wapR – Alpha-1,3-rhamnosyltransferase WapR, Pseudomonas aeruginosa

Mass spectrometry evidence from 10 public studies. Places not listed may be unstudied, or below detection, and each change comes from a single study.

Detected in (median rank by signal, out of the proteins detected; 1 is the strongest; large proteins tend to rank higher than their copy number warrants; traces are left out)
- cultured cells (Pseudomonas aeruginosa with Pseudomonas phage WCHPA-P1); no. 870 of 3400 (1 study)
- cultured cells (Pseudomonas aeruginosa with Pseudomonas phage phiKZ); no. 1400 of 3000 (2 studies, 1200 to 1500)
- cultured cells; no. 1900 of 3100 (8 studies, middle half 1100 to 2000)
- intracellular in epithelial cells (Pseudomonas aeruginosa with Homo sapiens); no. 2800 of 4200 (1 study)

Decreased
- oxaborole-resistant mutant 5 vs wild type — Pseudomonas aeruginosa cultured in LB medium to early stationary phase — 2.3-fold (n=4)
- oxaborole-resistant mutant 7 vs wild type — Pseudomonas aeruginosa cultured in LB medium to early stationary phase — 2.4-fold (n=4)
- oxaborole-resistant mutant 10 vs wild type — Pseudomonas aeruginosa cultured in LB medium to early stationary phase — 1.8-fold (n=4)
- oxaborole-resistant mutant 11 vs wild type — Pseudomonas aeruginosa cultured in LB medium to early stationary phase — 2.6-fold (n=4)